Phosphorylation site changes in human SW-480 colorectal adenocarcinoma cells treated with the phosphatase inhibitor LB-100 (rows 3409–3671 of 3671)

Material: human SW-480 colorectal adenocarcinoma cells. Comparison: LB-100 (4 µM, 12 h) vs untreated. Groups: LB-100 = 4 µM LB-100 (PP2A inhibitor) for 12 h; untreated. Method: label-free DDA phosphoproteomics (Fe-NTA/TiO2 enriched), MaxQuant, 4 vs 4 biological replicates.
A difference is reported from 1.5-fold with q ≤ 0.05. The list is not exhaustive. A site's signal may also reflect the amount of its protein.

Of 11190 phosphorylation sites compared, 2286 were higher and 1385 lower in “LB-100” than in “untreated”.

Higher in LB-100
• Beta-adrenergic receptor kinase 1 (GRK2 S670) [P25098]: 1.6×, 4/4 agree
• Protein phosphatase 1 regulatory subunit 3D (PPP1R3D S78) [O95685]: 1.6×, 4/4 agree
• Neuroblast differentiation-associated protein AHNAK (AHNAK S379) [Q09666]: 1.6×, 4/4 agree
• High mobility group protein HMG-I/HMG-Y (HMGA1 S9) [P17096]: 1.6×, 4/4 agree
• Activity-dependent neuroprotector homeobox protein (ADNP S608) [Q9H2P0]: 1.6×, 4/4 agree
• Negative elongation factor E (NELFE S353) [P18615]: 1.6×, 4/4 agree
• Keratin, type II cytoskeletal 8 (KRT8 Y267) [P05787]: 1.6×, 4/4 agree
• Histone H1.4 (H1-4 T18) [P10412]: 1.6×, 4/4 agree
• Transcriptional regulator ATRX (ATRX S925) [P46100]: 1.6×, 3/3 agree
• Angiomotin-like protein 2 (AMOTL2 S236) [Q9Y2J4]: 1.6×, 3/3 agree
• Beta/gamma crystallin domain-containing protein 2 (CRYBG2 S507) [Q8N1P7]: 1.6×, 3/3 agree
• Protein ILRUN (ILRUN S215) [Q9H6K1]: 1.6×, 4/4 agree
• 4'-phosphopantetheine phosphatase (PANK4 S404) [Q9NVE7]: 1.6×, 4/4 agree
• Ubiquitin carboxyl-terminal hydrolase 24 (USP24 S2604) [Q9UPU5]: 1.6×, 4/4 agree
• Coiled-coil and C2 domain-containing protein 1A (CC2D1A T120) [Q6P1N0]: 1.6×, 4/4 agree
• E3 ubiquitin-protein ligase SH3RF1 (SH3RF1 S127) [Q7Z6J0]: 1.6×, 4/4 agree
• tRNA N(3)-cytidine methyltransferase METTL2B (METTL2B T154) [Q6P1Q9]: 1.6×, 4/4 agree
• Plakophilin-2 (PKP2 S183) [Q99959]: 1.6×, 4/4 agree
• Deoxyuridine 5'-triphosphate nucleotidohydrolase, mitochondrial (DUT S248) [P33316]: 1.6×, 4/4 agree
• CCR4-NOT transcription complex subunit 4 (CNOT4 S432) [O95628]: 1.6×, 4/4 agree
• WD repeat and coiled-coil-containing protein (WDCP S468) [Q9H6R7]: 1.6×, 4/4 agree
• SUZ RNA-binding domain-containing (SZRD1 S107) [Q7Z422]: 1.6×, 4/4 agree
• M-phase-specific PLK1-interacting protein (MPLKIP T51) [Q8TAP9]: 1.6×, 4/4 agree
• Suppressor of fused homolog (SUFU S346) [Q9UMX1]: 1.6×, 4/4 agree
• Centrosomal protein of 192 kDa (CEP192 S828) [Q8TEP8]: 1.6×, 2/2 agree
• Dystonin (DST S1382) [Q03001]: 1.6×, 4/4 agree
• E3 ubiquitin-protein ligase synoviolin (SYVN1 S613) [Q86TM6]: 1.6×, 4/4 agree
• Tumor protein D53 (TPD52L1 S149) [Q16890]: 1.6×, 4/4 agree
• ATP-dependent RNA helicase DDX42 (DDX42 S754) [Q86XP3]: 1.6×, 4/4 agree
• Nestin (NES S814) [P48681]: 1.6×, 4/4 agree
• Epidermal growth factor receptor kinase substrate 8-like protein 1 (EPS8L1 T553) [Q8TE68]: 1.6×, 4/4 agree
• Afadin (AFDN T1330) [P55196]: 1.6×, 3/3 agree
• Zinc finger CCCH domain-containing protein 4 (ZC3H4 S904) [Q9UPT8]: 1.6×, 4/4 agree
• Acetyl-coenzyme A transporter 1 (SLC33A1 S2) [O00400]: 1.6×, 3/3 agree
• Regulator of G-protein signaling 14 (RGS14 S288) [O43566]: 1.6×, 4/4 agree
• Syntaxin-4 (STX4 S208) [Q12846]: 1.6×, 4/4 agree
• MAP7 domain-containing protein 1 (MAP7D1 S446) [Q3KQU3]: 1.6×, 3/3 agree
• RNA cytosine C(5)-methyltransferase NSUN2 (NSUN2 S473) [Q08J23]: 1.6×, 3/3 agree
• Eukaryotic translation initiation factor 4B (EIF4B S422) [P23588]: 1.6×, 4/4 agree
• Vimentin (VIM S205) [P08670]: 1.6×, 4/4 agree
• SCL-interrupting locus protein (STIL S395) [Q15468]: 1.6×, 4/4 agree
• HAUS augmin-like complex subunit 6 (HAUS6 T584) [Q7Z4H7]: 1.6×, 4/4 agree
• Transmembrane protein 131 (TMEM131 S1871) [Q92545]: 1.6×, 3/3 agree
• RB1-inducible coiled-coil protein 1 (RB1CC1 S222) [Q8TDY2]: 1.6×, 4/4 agree
• Staphylococcal nuclease domain-containing protein 1 (SND1 S909) [Q7KZF4]: 1.6×, 4/4 agree
• Syntaxin-binding protein 5 (STXBP5 S759) [Q5T5C0]: 1.6×, 4/4 agree
• Ribosome biogenesis protein BMS1 homolog (BMS1 S552) [Q14692]: 1.6×, 4/4 agree
• Polymerase delta-interacting protein 3 (POLDIP3 S368) [Q9BY77]: 1.6×, 4/4 agree
• Transcription factor 12 (TCF12 S79) [Q99081]: 1.6×, 4/4 agree
• Heterogeneous nuclear ribonucleoproteins A2/B1 (HNRNPA2B1 S324) [P22626]: 1.6×, 4/4 agree
• Trinucleotide repeat-containing gene 6C protein (TNRC6C S1218) [Q9HCJ0]: 1.6×, 4/4 agree
• Protein farnesyltransferase/geranylgeranyltransferase type-1 subunit alpha (FNTA S373) [P49354]: 1.6×, 4/4 agree
• Merlin (NF2 S13) [P35240]: 1.6×, 4/4 agree
• Peripheral plasma membrane protein CASK (CASK S51) [O14936]: 1.6×, 4/4 agree
• E3 ubiquitin-protein ligase UBR4 (UBR4 S178) [Q5T4S7]: 1.6×, 4/4 agree
• Brefeldin A-inhibited guanine nucleotide-exchange protein 3 (ARFGEF3 S2061) [Q5TH69]: 1.6×, 4/4 agree
• Sequestosome-1 (SQSTM1 S24) [Q13501]: 1.6×, 3/3 agree
• Protein FAM117B (FAM117B S273) [Q6P1L5]: 1.6×, 4/4 agree
• Apoptosis-stimulating of p53 protein 1 (PPP1R13B S681) [Q96KQ4]: 1.6×, 4/4 agree
• Vimentin (VIM S325) [P08670]: 1.6×, 3/3 agree
• Cell division control protein 6 homolog (CDC6 S419) [Q99741]: 1.6×, 4/4 agree
• Dual specificity mitogen-activated protein kinase kinase 2 (MAP2K2 S295) [P36507]: 1.6×, 3/3 agree
• Ladinin-1 (LAD1 S365) [O00515]: 1.6×, 2/2 agree
• Anillin (ANLN S661) [Q9NQW6]: 1.6×, 4/4 agree
• Dual E2 ubiquitin-conjugating enzyme/E3 ubiquitin-protein ligase BIRC6 (BIRC6 T3931) [Q9NR09]: 1.6×, 3/3 agree
• Zinc finger CCCH domain-containing protein 7A (ZC3H7A T210) [Q8IWR0]: 1.6×, 4/4 agree
• Protein PRRC2C (PRRC2C T2682) [Q9Y520]: 1.6×, 4/4 agree
• Eukaryotic initiation factor 4A-I (EIF4A1 T158) [P60842]: 1.6×, 3/3 agree
• Biotin--protein ligase (HLCS S79) [P50747]: 1.6×, 4/4 agree
• Annexin A2 (ANXA2 S2) [P07355]: 1.6×, 4/4 agree
• Vacuolar protein sorting-associated protein 35 (VPS35 S7) [Q96QK1]: 1.6×, 4/4 agree
• Pleckstrin homology domain-containing family G member 3 (PLEKHG3 S485) [A1L390]: 1.6×, 4/4 agree
• Threonylcarbamoyl-AMP synthase (YRDC S60) [Q86U90]: 1.6×, 4/4 agree
• F-box/WD repeat-containing protein 1A (BTRC S127) [Q9Y297]: 1.6×, 4/4 agree
• Ubiquitin-like modifier-activating enzyme 1 (UBA1 S835) [P22314]: 1.6×, 4/4 agree
• Mitotic interactor and substrate of PLK1 (MISP S541) [Q8IVT2]: 1.6×, 4/4 agree
• Filamin-A (FLNA S1946) [P21333]: 1.6×, 3/3 agree
• Insulin receptor substrate 2 (IRS2 S577) [Q9Y4H2]: 1.6×, 4/4 agree
• Proteasome inhibitor PI31 subunit (PSMF1 S153) [Q92530]: 1.6×, 4/4 agree
• Keratin, type II cytoskeletal 8 (KRT8 S291) [P05787]: 1.6×, 3/3 agree
• Small subunit processome component 20 homolog (UTP20 T2064) [O75691]: 1.6×, 3/3 agree
• Mitogen-activated protein kinase kinase kinase 20 (MAP3K20 S727) [Q9NYL2]: 1.6×, 4/4 agree
• Calmodulin-regulated spectrin-associated protein 2 (CAMSAP2 S1319) [Q08AD1]: 1.6×, 4/4 agree
• E3 ubiquitin-protein ligase TRIM36 (TRIM36 S87) [Q9NQ86]: 1.6×, 3/3 agree
• PPP2R1A-PPP2R2A-interacting phosphatase regulator 1 (PABIR1 S76) [Q96E09]: 1.6×, 4/4 agree
• Filamin-A (FLNA S968) [P21333]: 1.6×, 4/4 agree
• Protein DEK (DEK S32) [P35659]: 1.6×, 4/4 agree
• Uncharacterized protein KIAA1671 (KIAA1671 S981) [Q9BY89]: 1.6×, 4/4 agree
• General transcription factor 3C polypeptide 1 (GTF3C1 S1653) [Q12789]: 1.6×, 4/4 agree
• 7-dehydrocholesterol reductase (DHCR7 S14) [Q9UBM7]: 1.6×, 4/4 agree
• M-phase inducer phosphatase 2 (CDC25B S375) [P30305]: 1.6×, 4/4 agree
• Importin subunit alpha-3 (KPNA4 S60) [O00629]: 1.6×, 4/4 agree
• PABIR family member 2 (PABIR2 S137) [Q7Z309]: 1.6×, 4/4 agree
• Tubby-related protein 4 (TULP4 S1374) [Q9NRJ4]: 1.6×, 4/4 agree
• Serine/threonine-protein kinase Nek9 (NEK9 S869) [Q8TD19]: 1.6×, 4/4 agree
• Eukaryotic translation initiation factor 2A (EIF2A T5) [Q9BY44]: 1.6×, 4/4 agree
• SERPINE1 mRNA-binding protein 1 (SERBP1 S234) [Q8NC51]: 1.6×, 4/4 agree
• SLIT-ROBO Rho GTPase-activating protein 1 (SRGAP1 S835) [Q7Z6B7]: 1.6×, 4/4 agree
• Microtubule-associated protein 1B (MAP1B T1949) [P46821]: 1.6×, 4/4 agree
• Sodium-coupled neutral amino acid symporter 1 (SLC38A1 S56) [Q9H2H9]: 1.6×, 4/4 agree
• Uncharacterized protein KIAA0930 (KIAA0930 T293) [Q6ICG6]: 1.6×, 3/3 agree
• Large ribosomal subunit protein eL24 (RPL24 S149) [P83731]: 1.6×, 4/4 agree
• Arf-GAP with SH3 domain, ANK repeat and PH domain-containing protein 1 (ASAP1 S1027) [Q9ULH1]: 1.6×, 4/4 agree
• Golgi reassembly-stacking protein 2 (GORASP2 T225) [Q9H8Y8]: 1.6×, 4/4 agree
• Large proline-rich protein BAG6 (BAG6 S1117) [P46379]: 1.6×, 4/4 agree
• Solute carrier family 2, facilitated glucose transporter member 1 (SLC2A1 T238) [P11166]: 1.6×, 4/4 agree
• Heterogeneous nuclear ribonucleoprotein M (HNRNPM S452) [P52272]: 1.6×, 4/4 agree
• MYND-type zinc finger-containing chromatin reader ZMYND8 (ZMYND8 S495) [Q9ULU4]: 1.6×, 4/4 agree
• Nucleolar protein 56 (NOP56 S570) [O00567]: 1.6×, 4/4 agree
• FYVE, RhoGEF and PH domain-containing protein 6 (FGD6 S554) [Q6ZV73]: 1.6×, 4/4 agree
• Afadin (AFDN S216) [P55196]: 1.6×, 2/2 agree
• Nestin (NES S746) [P48681]: 1.6×, 4/4 agree
• Holliday junction recognition protein (HJURP S185) [Q8NCD3]: 1.6×, 4/4 agree
• Tyrosine-protein kinase BAZ1B (BAZ1B S947) [Q9UIG0]: 1.6×, 4/4 agree
• Dedicator of cytokinesis protein 7 (DOCK7 S30) [Q96N67]: 1.6×, 3/3 agree
• Zinc finger CCCH-type antiviral protein 1 (ZC3HAV1 S284) [Q7Z2W4]: 1.6×, 4/4 agree
• Putative RNA-binding protein Luc7-like 2 (LUC7L2 S347) [Q9Y383]: 1.6×, 4/4 agree
• Peroxisomal ATPase PEX1 (PEX1 S1209) [O43933]: 1.6×, 4/4 agree
• Serine/threonine-protein kinase PAK 2 (PAK2 S2) [Q13177]: 1.6×, 4/4 agree
• Regulator of nonsense transcripts 3B (UPF3B S310) [Q9BZI7]: 1.6×, 4/4 agree
• Transformation/transcription domain-associated protein (TRRAP S2077) [Q9Y4A5]: 1.6×, 4/4 agree
• E3 ubiquitin-protein ligase HUWE1 (HUWE1 S2888) [Q7Z6Z7]: 1.6×, 4/4 agree
• Calmodulin-regulated spectrin-associated protein 2 (CAMSAP2 S464) [Q08AD1]: 1.6×, 4/4 agree
• Pyridoxal phosphate homeostasis protein (PLPBP T257) [O94903]: 1.6×, 4/4 agree
• Protein SCAF11 (SCAF11 S588) [Q99590]: 1.6×, 4/4 agree
• TBC1 domain family member 15 (TBC1D15 S675) [Q8TC07]: 1.6×, 4/4 agree
• Far upstream element-binding protein 1 (FUBP1 T153) [Q96AE4]: 1.6×, 4/4 agree
• Plectin (PLEC S720) [Q15149]: 1.6×, 4/4 agree
• Ribose-5-phosphate isomerase (RPIA S106) [P49247]: 1.6×, 4/4 agree
• Disco-interacting protein 2 homolog B (DIP2B S100) [Q9P265]: 1.6×, 4/4 agree
• Tether containing UBX domain for GLUT4 (ASPSCR1 S500) [Q9BZE9]: 1.6×, 4/4 agree
• Ubiquitin recognition factor in ER-associated degradation protein 1 (UFD1 S299) [Q92890]: 1.6×, 3/3 agree
• Keratin, type II cytoskeletal 8 (KRT8 S2) [P05787]: 1.6×, 3/3 agree
• Neuron navigator 2 (NAV2 S1591) [Q8IVL1]: 1.6×, 4/4 agree
• Sister chromatid cohesion protein PDS5 homolog B (PDS5B S1204) [Q9NTI5]: 1.6×, 4/4 agree
• Centrosomal protein of 170 kDa (CEP170 S466) [Q5SW79]: 1.6×, 3/3 agree
• Intercellular adhesion molecule 1 (ICAM1 T530) [P05362]: 1.6×, 2/2 agree
• Phostensin (PPP1R18 S125) [Q6NYC8]: 1.6×, 4/4 agree
• N-terminal kinase-like protein (SCYL1 S754) [Q96KG9]: 1.6×, 4/4 agree
• Annexin A2 (ANXA2 T3) [P07355]: 1.6×, 4/4 agree
• Pleckstrin homology domain-containing family G member 3 (PLEKHG3 S962) [A1L390]: 1.6×, 4/4 agree
• Catenin alpha-1 (CTNNA1 S655) [P35221]: 1.6×, 4/4 agree
• TRAF2 and NCK-interacting protein kinase (TNIK S707) [Q9UKE5]: 1.6×, 3/3 agree
• Tumor necrosis factor receptor superfamily member EDAR (EDAR S234) [Q9UNE0]: 1.6×, 4/4 agree
• CLIP-associating protein 1 (CLASP1 S646) [Q7Z460]: 1.6×, 4/4 agree
• Protein Niban 2 (NIBAN2 S696) [Q96TA1]: 1.6×, 4/4 agree
• Origin recognition complex subunit 2 (ORC2 T226) [Q13416]: 1.6×, 4/4 agree
• Diacylglycerol kinase eta (DGKH S685) [Q86XP1]: 1.6×, 4/4 agree
• Kinesin-like protein KIF13B (KIF13B S1644) [Q9NQT8]: 1.6×, 4/4 agree
• Zinc finger protein 609 (ZNF609 S413) [O15014]: 1.6×, 3/3 agree
• E3 SUMO-protein ligase RanBP2 (RANBP2 S948) [P49792]: 1.6×, 4/4 agree
• E3 ubiquitin-protein ligase HUWE1 (HUWE1 S3808) [Q7Z6Z7]: 1.6×, 4/4 agree
• Protein DBF4 homolog A (DBF4 S381) [Q9UBU7]: 1.6×, 4/4 agree
• Geranylgeranyl transferase type-2 subunit beta (RABGGTB T3) [P53611]: 1.6×, 4/4 agree
• B-cell CLL/lymphoma 9-like protein (BCL9L S1017) [Q86UU0]: 1.6×, 4/4 agree
• Ecto-NOX disulfide-thiol exchanger 2 (ENOX2 S240) [Q16206]: 1.6×, 3/3 agree
• Microtubule-associated protein 1B (MAP1B S1154) [P46821]: 1.6×, 4/4 agree
• BPTF-associated chromatin complex component 1 (BACC1 S35) [Q8IXM2]: 1.6×, 4/4 agree
• UAP56-interacting factor (FYTTD1 S118) [Q96QD9]: 1.6×, 4/4 agree
• Apoptotic chromatin condensation inducer in the nucleus (ACIN1 S710) [Q9UKV3]: 1.6×, 4/4 agree
• Synaptotagmin-like protein 2 (SYTL2 S301) [Q9HCH5]: 1.6×, 3/3 agree
• Protein YIPF1 (YIPF1 S47) [Q9Y548]: 1.6×, 4/4 agree
• Cell cycle and apoptosis regulator protein 2 (CCAR2 S671) [Q8N163]: 1.6×, 3/3 agree
• Protein FAM83H (FAM83H S925) [Q6ZRV2]: 1.6×, 4/4 agree
• Synergin gamma (SYNRG S1075) [Q9UMZ2]: 1.6×, 4/4 agree
• Insulin receptor substrate 2 (IRS2 S731) [Q9Y4H2]: 1.6×, 4/4 agree
• Importin subunit alpha-7 (KPNA6 S6) [O60684]: 1.6×, 4/4 agree
• DNA repair protein XRCC1 (XRCC1 S266) [P18887]: 1.6×, 4/4 agree
• Proteasome activator complex subunit 2 (PSME2 S10) [Q9UL46]: 1.5×, 3/3 agree
• Protein FAM83G (FAM83G S356) [A6ND36]: 1.5×, 4/4 agree
• Calmodulin-regulated spectrin-associated protein 2 (CAMSAP2 S862) [Q08AD1]: 1.5×, 4/4 agree
• General transcription factor IIF subunit 1 (GTF2F1 S385) [P35269]: 1.5×, 4/4 agree
• Zinc finger CCCH domain-containing protein 11A (ZC3H11A S132) [O75152]: 1.5×, 4/4 agree
• Protein kinase C alpha type (PRKCA S319) [P17252]: 1.5×, 3/3 agree
• Rab5 GDP/GTP exchange factor (RABGEF1 S124) [Q9UJ41]: 1.5×, 4/4 agree
• Apoptotic chromatin condensation inducer in the nucleus (ACIN1 T682) [Q9UKV3]: 1.5×, 3/3 agree
• Abnormal spindle-like microcephaly-associated protein (ASPM S14) [Q8IZT6]: 1.5×, 4/4 agree
• Protein lin-9 homolog (LIN9 S65) [Q5TKA1]: 1.5×, 4/4 agree
• Torsin-1A-interacting protein 1 (TOR1AIP1 S315) [Q5JTV8]: 1.5×, 4/4 agree
• Host cell factor 1 (HCFC1 S598) [P51610]: 1.5×, 4/4 agree
• SR-related and CTD-associated factor 4 (SCAF4 T237) [O95104]: 1.5×, 4/4 agree
• LysM and putative peptidoglycan-binding domain-containing protein 2 (LYSMD2 S5) [Q8IV50]: 1.5×, 4/4 agree
• Ladinin-1 (LAD1 T19) [O00515]: 1.5×, 4/4 agree
• SLAIN motif-containing protein 2 (SLAIN2 S413) [Q9P270]: 1.5×, 4/4 agree
• Negative elongation factor A (NELFA S363) [Q9H3P2]: 1.5×, 4/4 agree
• 182 kDa tankyrase-1-binding protein (TNKS1BP1 S601) [Q9C0C2]: 1.5×, 4/4 agree
• Epidermal growth factor receptor kinase substrate 8-like protein 3 (EPS8L3 S205) [Q8TE67]: 1.5×, 4/4 agree
• Junctophilin-1 (JPH1 S216) [Q9HDC5]: 1.5×, 4/4 agree
• Jupiter microtubule associated homolog 1 (JPT1 S131) [Q9UK76]: 1.5×, 4/4 agree
• Poly [ADP-ribose] polymerase 1 (PARP1 T368) [P09874]: 1.5×, 4/4 agree
• Sorting nexin-30 (SNX30 S40) [Q5VWJ9]: 1.5×, 4/4 agree
• DNA replication licensing factor MCM6 (MCM6 S271) [Q14566]: 1.5×, 4/4 agree
• Inactive tyrosine-protein kinase PRAG1 (PRAG1 S826) [Q86YV5]: 1.5×, 4/4 agree
• Securin-2 (PTTG2 S165) [Q9NZH5]: 1.5×, 4/4 agree
• Golgi reassembly-stacking protein 2 (GORASP2 T222) [Q9H8Y8]: 1.5×, 4/4 agree
• Rho guanine nucleotide exchange factor 2 (ARHGEF2 S932) [Q92974]: 1.5×, 4/4 agree
• DNA topoisomerase 1 (TOP1 S10) [P11387]: 1.5×, 4/4 agree
• Microtubule-associated protein 1B (MAP1B S2211) [P46821]: 1.5×, 4/4 agree
• PHD finger protein 1 (PHF1 S20) [O43189]: 1.5×, 4/4 agree
• Oxidation resistance protein 1 (OXR1 S204) [Q8N573]: 1.5×, 4/4 agree
• Protein ELYS (AHCTF1 S2065) [Q8WYP5]: 1.5×, 4/4 agree
• Serine/arginine repetitive matrix protein 2 (SRRM2 T111) [Q9UQ35]: 1.5×, 4/4 agree
• Microtubule-associated protein 1B (MAP1B S992) [P46821]: 1.5×, 4/4 agree
• WD repeat-containing protein 44 (WDR44 S96) [Q5JSH3]: 1.5×, 3/3 agree
• ADP-ribosylation factor GTPase-activating protein 1 (ARFGAP1 T135) [Q8N6T3]: 1.5×, 4/4 agree
• Protein PRRC2C (PRRC2C S2105) [Q9Y520]: 1.5×, 4/4 agree
• Transcription initiation factor TFIID subunit 9B (TAF9B S147) [Q9HBM6]: 1.5×, 4/4 agree
• Proliferation marker protein Ki-67 (MKI67 S1098) [P46013]: 1.5×, 4/4 agree
• Biorientation of chromosomes in cell division protein 1-like 1 (BOD1L1 S1318) [Q8NFC6]: 1.5×, 4/4 agree
• Protein CDV3 homolog (CDV3 S107) [Q9UKY7]: 1.5×, 3/3 agree
• GRB10-interacting GYF protein 2 (GIGYF2 S593) [Q6Y7W6]: 1.5×, 4/4 agree
• Small ribosomal subunit protein uS17 (RPS11 S114) [P62280]: 1.5×, 4/4 agree
• Protein FAM117A (FAM117A S178) [Q9C073]: 1.5×, 4/4 agree
• Rho GTPase-activating protein 32 (ARHGAP32 S682) [A7KAX9]: 1.5×, 4/4 agree
• Sorbin and SH3 domain-containing protein 1 (SORBS1 S465) [Q9BX66]: 1.5×, 4/4 agree
• Proliferation marker protein Ki-67 (MKI67 S2588) [P46013]: 1.5×, 4/4 agree
• Anillin (ANLN S72) [Q9NQW6]: 1.5×, 4/4 agree
• Guanine nucleotide exchange factor VAV2 (VAV2 S576) [P52735]: 1.5×, 3/3 agree
• Microtubule-associated protein tau (MAPT T548) [P10636]: 1.5×, 4/4 agree
• Microtubule-associated protein tau (MAPT T498) [P10636]: 1.5×, 4/4 agree
• Autophagy-related protein 9A (ATG9A S735) [Q7Z3C6]: 1.5×, 4/4 agree
• Syntaxin-7 (STX7 S129) [O15400]: 1.5×, 4/4 agree
• Ubiquitin carboxyl-terminal hydrolase 36 (USP36 S713) [Q9P275]: 1.5×, 4/4 agree
• Protein phosphatase Slingshot homolog 1 (SSH1 S897) [Q8WYL5]: 1.5×, 3/3 agree
• Cytoplasmic tRNA 2-thiolation protein 1 (CTU1 S200) [Q7Z7A3]: 1.5×, 4/4 agree
• Eukaryotic translation initiation factor 6 (EIF6 S243) [P56537]: 1.5×, 4/4 agree
• Centromere protein F (CENPF S3054) [P49454]: 1.5×, 4/4 agree
• Tropomyosin alpha-4 chain (TPM4 S6) [P67936]: 1.5×, 4/4 agree
• rRNA 2'-O-methyltransferase fibrillarin (FBL S124) [P22087]: 1.5×, 4/4 agree
• Arf-GAP with SH3 domain, ANK repeat and PH domain-containing protein 1 (ASAP1 S839) [Q9ULH1]: 1.5×, 4/4 agree
• Metastasis-associated protein MTA2 (MTA2 S435) [O94776]: 1.5×, 4/4 agree
• Rab GTPase-binding effector protein 2 (RABEP2 S193) [Q9H5N1]: 1.5×, 4/4 agree
• Integrin beta-4 (ITGB4 S1483) [P16144]: 1.5×, 4/4 agree
• TRAF2 and NCK-interacting protein kinase (TNIK S720) [Q9UKE5]: 1.5×, 4/4 agree
• Inactive tyrosine-protein kinase PRAG1 (PRAG1 S878) [Q86YV5]: 1.5×, 4/4 agree
• Serine/arginine repetitive matrix protein 2 (SRRM2 S2272) [Q9UQ35]: 1.5×, 4/4 agree
• Protein kinase C delta type (PRKCD S304) [Q05655]: 1.5×, 3/3 agree
• Phosphatidylinositol-3,5-bisphosphate 3-phosphatase MTMR14 (MTMR14 S530) [Q8NCE2]: 1.5×, 4/4 agree
• Metastasis-associated protein MTA1 (MTA1 S386) [Q13330]: 1.5×, 4/4 agree
• Heterogeneous nuclear ribonucleoprotein M (HNRNPM S468) [P52272]: 1.5×, 4/4 agree
• RNA-binding protein 26 (RBM26 S616) [Q5T8P6]: 1.5×, 4/4 agree
• OTU domain-containing protein 4 (OTUD4 S1006) [Q01804]: 1.5×, 4/4 agree
• Prelamin-A/C (LMNA S463) [P02545]: 1.5×, 3/3 agree
• Tight junction protein 1 (TJP1 S353) [Q07157]: 1.5×, 4/4 agree
• Kinesin-like protein KIF20A (KIF20A S532) [O95235]: 1.5×, 4/4 agree
• Large neutral amino acids transporter small subunit 4 (SLC43A2 S274) [Q8N370]: 1.5×, 4/4 agree
• Nuclear pore complex protein Nup153 (NUP153 S619) [P49790]: 1.5×, 4/4 agree
• Microtubule-associated protein 1B (MAP1B S1915) [P46821]: 1.5×, 4/4 agree
• Tax1-binding protein 1 (TAX1BP1 S666) [Q86VP1]: 1.5×, 4/4 agree
• Guanine nucleotide exchange factor for Rab-3A (RAB3IL1 S179) [Q8TBN0]: 1.5×, 4/4 agree
• Anaphase-promoting complex subunit 1 (ANAPC1 S377) [Q9H1A4]: 1.5×, 4/4 agree
• HAUS augmin-like complex subunit 6 (HAUS6 S552) [Q7Z4H7]: 1.5×, 4/4 agree
• E3 ubiquitin-protein ligase RNF31 (RNF31 S466) [Q96EP0]: 1.5×, 4/4 agree
• Serine/threonine-protein kinase PAK 2 (PAK2 S141) [Q13177]: 1.5×, 4/4 agree
• Matrin-3 (MATR3 S188) [P43243]: 1.5×, 4/4 agree
• Transcription initiation factor TFIID subunit 7 (TAF7 S213) [Q15545]: 1.5×, 4/4 agree
• General transcription factor II-I (GTF2I T558) [P78347]: 1.5×, 4/4 agree
• Ankyrin repeat and KH domain-containing protein 1 (ANKHD1 T1538) [Q8IWZ3]: 1.5×, 4/4 agree
• ADP-ribosylation factor GTPase-activating protein 2 (ARFGAP2 S146) [Q8N6H7]: 1.5×, 4/4 agree
• Tripartite motif-containing protein 29 (TRIM29 S104) [Q14134]: 1.5×, 3/3 agree
• Palmitoyltransferase ZDHHC20 (ZDHHC20 S318) [Q5W0Z9]: 1.5×, 3/3 agree
• Amino acid transporter heavy chain SLC3A2 (SLC3A2 S165) [P08195]: 1.5×, 4/4 agree
• RalBP1-associated Eps domain-containing protein 2 (REPS2 S550) [Q8NFH8]: 1.5×, 3/3 agree